**Lys-C8:0**

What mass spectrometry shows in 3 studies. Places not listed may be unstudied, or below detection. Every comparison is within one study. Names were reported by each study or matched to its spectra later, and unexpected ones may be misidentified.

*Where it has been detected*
  cultured cells (Bacillus amyloliquefaciens) | 1 study
  cultured cells (Burkholderia thailandensis) | 1 study
  cultured cells (unidentified bacterium (cheese culture strain JB182)) | 1 study